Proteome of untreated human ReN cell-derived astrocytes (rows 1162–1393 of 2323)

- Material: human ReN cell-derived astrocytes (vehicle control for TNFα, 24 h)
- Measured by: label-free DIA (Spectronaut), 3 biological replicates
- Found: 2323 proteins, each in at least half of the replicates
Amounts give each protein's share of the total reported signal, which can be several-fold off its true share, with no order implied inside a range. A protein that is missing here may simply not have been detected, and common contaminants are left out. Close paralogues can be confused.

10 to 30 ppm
- ABHD16A [O95870]
- ACAD8 [Q9UKU7]
- ACAT2 [Q9BWD1]
- ACOT1 [Q86TX2]
- ACOT7 [O00154]
- ACTN2 [P35609]
- ACY1 [Q03154]
- AGK [Q53H12]
- AHSA1 [O95433]
- AIDA [Q96BJ3]
- AIMP2 [Q13155]
- AP1M1 [Q9BXS5]
- AP1S2 [P56377]
- AP3B1 [O00203]
- AP3S1 [Q92572]
- APOO [Q9BUR5]
- APP [P05067]
- ARSA [P15289]
- ATP6V1C1 [P21283]
- ATP6V1H [Q9UI12]
- BAG6 [P46379]
- BOLA2 [Q9H3K6]
- BUB3 [O43684]
- BZW2 [Q9Y6E2]
- C1orf123 [_TIVEFEC[Carbamidomethyl]R_.2]
- CAPRIN1 [Q14444]
- CASP6 [P55212]
- CD81 [P60033]
- CD99 [P14209]
- CHMP1A [Q9HD42]
- CLPTM1 [O96005]
- CMAS [Q8NFW8]
- CNN2 [Q99439]
- CNOT1 [A5YKK6]
- CNTNAP1 [P78357]
- COL6A2 [P12110]
- COPB1 [P53618]
- COPG1 [Q9Y678]
- COPS6 [Q7L5N1]
- CORO2B [Q9UQ03]
- CPSF7 [Q8N684]
- CRK [P46108]
- CSDE1 [O75534]
- CSNK2A1/CSNK2A3 [P68400]
- CSTF2 [P33240]
- CTNNBL1 [Q8WYA6]
- CUL4A [Q13619]
- CYP51A1 [Q16850]
- DARS2 [Q6PI48]
- DDX21 [Q9NR30]
- DDX42 [Q86XP3]
- DDX46 [Q7L014]
- DENR [O43583]
- DHCR7 [Q9UBM7]
- DHRS4 [Q9BTZ2]
- DNAJC10 [Q8IXB1]
- DOCK6 [Q96HP0]
- DPP3 [Q9NY33]
- DTX3L [Q8TDB6]
- EEF1A2 [Q05639]
- EFHD1 [Q9BUP0]
- EIF2S2 [P20042]
- EIF3G [O75821]
- EIF3I [Q13347]
- EIF4E [P06730]
- EIF5 [P55010]
- EMC1 [Q8N766]
- ERBIN [Q96RT1]
- ERLIN1 [O75477]
- FAF2 [Q96CS3]
- FAHD2A [Q96GK7]
- FAM120A [Q9NZB2]
- FIS1 [Q9Y3D6]
- FKBP2 [P26885]
- FLII [Q13045]
- FNTA [P49354]
- FRK [P42685]
- FUNDC2 [Q9BWH2]
- GIT2 [Q14161]
- GLRX [P35754]
- GRHPR [Q9UBQ7]
- GSTT2/GSTT2B [P0CG29]
- H1FX [_YSQLVVETIR_.2]
- HNRNPA0 [Q13151]
- IGF2BP3 [O00425]
- IK [Q13123]
- IPO9 [Q96P70]
- ISOC2 [Q96AB3]
- ITPR2 [Q14571]
- JAM3 [Q9BX67]
- JPT1 [Q9UK76]
- KHDRBS1 [Q07666]
- KIF2A [O00139]
- KIF5C [O60282]
- KLC4 [Q9NSK0]
- KPNA6 [O60684]
- LAMTOR1 [Q6IAA8]
- LARP1 [Q6PKG0]
- LARS2 [Q15031]
- LETM1 [O95202]
- LMO7 [Q8WWI1]
- LNP [_LPEFSFEK_.2]
- LRRC40 [Q9H9A6]
- MAGT1 [Q9H0U3]
- MAP1S [Q66K74]
- MAP3K4 [Q9Y6R4]
- MBNL1 [Q9NR56]
- MMAB [Q96EY8]
- MOV10 [Q9HCE1]
- MPDU1 [O75352]
- MPST [P25325]
- MRPL19 [P49406]
- MRPL38 [Q96DV4]
- MRPL43 [Q8N983]
- MTCH1 [Q9NZJ7]
- MUT [_ILFDGIPLEK_.2]
- MXRA7 [P84157]
- MYH14 [Q7Z406]
- MYO1C [O00159]
- NASP [P49321]
- NDUFA6 [P56556]
- NDUFB9 [Q9Y6M9]
- NDUFS6 [O75380]
- NDUFV2 [P19404]
- NENF [Q9UMX5]
- NIPSNAP1 [Q9BPW8]
- NME1 [P15531]
- NRCAM [Q92823]
- NTPCR [Q9BSD7]
- NUDT21 [O43809]
- NUP107 [P57740]
- NUP155 [O75694]
- NUP93 [Q8N1F7]
- NXN [Q6DKJ4]
- P3H1 [Q32P28]
- P4HA1 [P13674]
- PAK2 [Q13177]
- PCDHGC3 [Q9UN70]
- PCYT1A [P49585]
- PFKP [Q01813]
- PGM2 [Q96G03]
- PGM2L1 [Q6PCE3]
- PITRM1 [Q5JRX3]
- PLPP3 [O14495]
- PLXNB2 [O15031]
- PMPCA [Q10713]
- PMVK [Q15126]
- PPA2 [Q9H2U2]
- PPP1CB [P62140]
- PSMA3 [P25788]
- PSMB3 [P49720]
- PSMB9 [P28065]
- PTGES2 [Q9H7Z7]
- PTPMT1 [Q8WUK0]
- PURA [Q00577]
- PYCR1 [P32322]
- RAB14 [P61106]
- RAB31 [Q13636]
- RAB5C [P51148]
- RAD50 [Q92878]
- RALA [P11233]
- RBM14 [Q96PK6]
- REEP5 [Q00765]
- RHOB [P62745]
- RHOT2 [Q8IXI1]
- RP2 [O75695]
- RRAGA [Q7L523]
- RRAGC [Q9HB90]
- SACM1L [Q9NTJ5]
- SAFB [Q15424]
- SAMM50 [Q9Y512]
- SCAMP3 [O14828]
- SEC13 [P55735]
- SEC24C [P53992]
- SEC61A1 [P61619]
- SEC61B [P60468]
- SEC62 [Q99442]
- SELENOF [O60613]
- SF1 [Q15637]
- SF3A3 [Q12874]
- SGSH [P51688]
- SGTA [O43765]
- SLC12A4 [Q9UP95]
- SLC27A4 [Q6P1M0]
- SMAD1 [Q15797]
- SMU1 [Q2TAY7]
- SNX12 [Q9UMY4]
- SNX2 [O60749]
- SPCS2 [Q15005]
- SPG20 [_ESEHTGPGWESAR_.3]
- SRR [Q9GZT4]
- SSR4 [P51571]
- SSRP1 [Q08945]
- STUB1 [Q9UNE7]
- SUB1 [P53999]
- SUMO1 [P63165]
- SYNE2 [Q8WXH0]
- TBCD [Q9BTW9]
- TCERG1 [O14776]
- TFG [Q92734]
- THOP1 [P52888]
- THY1 [P04216]
- THYN1 [Q9P016]
- TIA1 [P31483]
- TIMM13 [Q9Y5L4]
- TIMM8A [O60220]
- TJP2 [Q9UDY2]
- TM9SF2 [Q99805]
- TM9SF3 [Q9HD45]
- TMCO1 [Q9UM00]
- TMED4 [Q7Z7H5]
- TMEM189 [_RLEDLIQGLTGEKPR_.3]
- TMEM65 [Q6PI78]
- TMPO [_YVPLADVK_.2]
- TMX4 [Q9H1E5]
- TNKS1BP1 [Q9C0C2]
- TOLLIP [Q9H0E2]
- TRAPPC3 [O43617]
- TXNRD1 [Q16881]
- UBAP2L [Q14157]
- UBE2M [P61081]
- UBLCP1 [Q8WVY7]
- UBTF [P17480]
- UBXN4 [Q92575]
- UGDH [O60701]
- UQCR10 [Q9UDW1]
- UROD [P06132]
- USP14 [P54578]
- VAPB [O95292]
- VPS26A [O75436]
- WDR77 [Q9BQA1]
- ZNF207 [O43670]